== Mus musculus Tmem243, Transmembrane protein 243, mitochondrial ==

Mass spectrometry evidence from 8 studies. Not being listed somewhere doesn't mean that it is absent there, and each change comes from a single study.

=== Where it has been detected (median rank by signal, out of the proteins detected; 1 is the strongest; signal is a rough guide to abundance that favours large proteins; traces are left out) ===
spleen B cells  rank 3700 of 5900 (2 studies, 3600 to 3700)
B cells  rank 4000 of 6000 (1 study)
gonadal white adipocytes  rank 4900 of 7600 (1 study)
lung  rank 6000 of 9700 (1 study)

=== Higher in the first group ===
activated vs naive — primary B cells from mouse lymph nodes — 3.7x (n=3)
TLR9 ligand added vs none, in Rock1 knockout B cells stimulated with anti-IgM and anti-CD40 — splenic CD23+ B cells from mice, purified and stimulated in vitro — 1.5x (n=4)
anti-CD40 (40 h) vs naive — B cells purified from lymph nodes of adult C57BL/6 mice — 3.1x (n=3)
4 weeks vs 1 week of age — kidney of C57BL/6J mice — 2.1x (n=10)
postnatal day 5 vs day 2 — oocytes isolated from mouse ovaries — 4.6x (n=6)
postnatal day 15 vs day 10 — oocytes isolated from mouse ovaries — 1.6x (n=6)
4 weeks vs 1 week of age — spleen of C57BL/6J mice — 6.3x (n=10)

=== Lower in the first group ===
LPS + IL-4 stimulation vs naive — primary B cells from mouse lymph nodes, activated in culture — 5.2x (n=3)
CD3/CD28 stimulation for 48 h vs not stimulated, Foxk1 knockout — CD8+ T cells from wild-type mice — 2x (n=4)